== AdipoR, Adiponectin receptor protein, Drosophila melanogaster ==

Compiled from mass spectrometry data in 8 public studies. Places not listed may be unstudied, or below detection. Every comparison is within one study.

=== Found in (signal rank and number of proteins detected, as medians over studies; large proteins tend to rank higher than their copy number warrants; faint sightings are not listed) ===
- S2R+ cells; #3000 of 4300 (1 study)
- head; #3600 of 5800 (2 studies, 3400 to 3700)

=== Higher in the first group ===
- fat body of third instar Drosophila melanogaster larvae; POLγ exonuclease-deficient mtDNA mutator vs tamas wild-type control: 1.9-fold (n=4)
- whole third instar Drosophila melanogaster larvae; POLγ exonuclease-deficient mtDNA mutator vs tamas wild-type control: 2.1-fold (n=4)
- Drosophila melanogaster prepupae; Lsp2 knockdown vs control: 1.6-fold (n=6)
- Drosophila S2R+ cells; Fl(2)d knockdown vs lacZ control knockdown: 1.9-fold (n=4)

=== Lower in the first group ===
- dissected guts of adult male Drosophila melanogaster; P. entomophila infection (6 h) vs uninfected: 2-fold (n=5)
- dissected guts of adult male Drosophila melanogaster; P. entomophila infection (16 h) vs uninfected: 2.2-fold (n=5)
- dissected guts of adult female Drosophila melanogaster; P. entomophila infection (16 h) vs uninfected: 3.1-fold (n=5)

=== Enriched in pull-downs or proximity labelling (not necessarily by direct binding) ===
- anti-GFP pull-downs from ovaries of transgenic Drosophila melanogaster flies; Nanos-GFP pull-down vs GFP alone: quantified only in Nanos (n=3)
- anti-GFP pull-downs from Drosophila S2 cells vs anti-GFP pull-downs from Drosophila S2 cells expressing GFP; detour:GFP pull-down vs GFP alone: quantified only in detour:GFP (n=3)